# Pet117, Protein PET117 homolog, mitochondrial, Mus musculus

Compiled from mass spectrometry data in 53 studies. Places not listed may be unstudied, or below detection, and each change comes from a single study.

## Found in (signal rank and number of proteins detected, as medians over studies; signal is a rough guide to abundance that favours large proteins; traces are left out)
- intestinal crypts	rank 1500 of 4100 (1 study)
- glomerulus	rank 2500 of 7400 (2 studies, 1400 to 3500)
- soleus muscle	rank 2400 of 4200 (3 studies, 1600 to 3000)
- heart	rank 2500 of 4600 (4 studies, 1900 to 3400)
- MII oocytes	rank 2800 of 5200 (2 studies, 2600 to 2900)
- hepatocytes	rank 2800 of 5300 (2 studies, 1500 to 4100)
- liver	rank 3200 of 6400 (8 studies, middle half 2600 to 3800)
- pancreatic cancer cells	rank 3400 of 7100 (1 study)
- brown adipose tissue	rank 3200 of 6000 (2 studies, 2800 to 3700)
- embryonic stem cells	rank 3500 of 6400 (4 studies, 2500 to 4700)
- intestine	rank 3900 of 7800 (2 studies, 2700 to 5000)
- late 1-cell embryo	rank 3200 of 5200 (2 studies, 3000 to 3400)
- cardiomyocytes	rank 3500 of 5800 (2 studies, 3300 to 3600)
- skeletal muscle	rank 4200 of 7500 (2 studies, 3900 to 4500)
- right ventricle	rank 3500 of 5100 (1 study)
- bone marrow-derived macrophages	rank 4100 of 6300 (3 studies, 3600 to 4100)
- CD8+ T cells	rank 4700 of 7900 (1 study)
- Hepa 1-6 cells	rank 4800 of 7800 (1 study)
- neuroblastoma tumor	rank 4900 of 8200 (2 studies, 4300 to 5500)
- embryonic fibroblasts	rank 4500 of 6900 (3 studies, 4500 to 5500)
- brain	rank 5200 of 8300 (1 study)
- gonadal white adipocytes	rank 5000 of 7600 (1 study)
- stomach	rank 5400 of 8000 (2 studies, 5400 to 5500)

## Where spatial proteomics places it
- mitochondrion	liver, E14TG2a cells

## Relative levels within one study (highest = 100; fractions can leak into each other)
- fractions of 4T1 cells: blebbisomes 100, 2800 g pellet 24

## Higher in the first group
- high-fat diet vs normal chow diet, in liver of mice: 1.6x (n=8)
- postnatal day 15 vs day 10, in oocytes isolated from mouse ovaries: 1.7x (n=6)
- cold (5 °C) vs thermoneutral (30 °C), 3 weeks, in subcutaneous white adipose tissue of male C57BL/6J mice: 1.5x (n=5)

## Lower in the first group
- Myc knockout vs control, in splenic follicular B cells from mice, sorted and activated in culture with anti-IgM and IL-4 for 24 h: quantified only in Control (n=3)
- 50 nM rapamycin (40 h) vs DMSO in Ctu1 knockout cells, in mouse EPP2 pancreatic cancer cells with doxycycline-induced Cas9: 1.5x (n=5)
- C26 tumour-bearing cachexia vs PBS control, both vehicle-treated, in liver of adult male CD2F1 mice: 1.5x (n=4)

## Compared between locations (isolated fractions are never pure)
- FnBPA5-positive vs FnBPA5-negative regions, in Salmonella-infected cecal mucosa of adult C57BL/6 mice, laser-capture microdissected, day 3 after infection: 6.5x lower (n=4)
- nucleus vs cytosol, in mouse neural stem cells: 1.7x higher (n=4)